== Danio rerio NADH dehydrogenase (ubiquinone) 1 alpha subcomplex, assembly factor 2 (ndufaf2) [ENSDARP00000091479] ==

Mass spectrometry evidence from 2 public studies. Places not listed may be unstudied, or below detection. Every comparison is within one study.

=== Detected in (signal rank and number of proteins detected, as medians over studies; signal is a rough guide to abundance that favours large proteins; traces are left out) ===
ventricle [no. 1900 of 5000 (1 study)]
atrium [no. 2500 of 5300 (1 study)]
embryo [no. 2400 of 3800 (1 study)]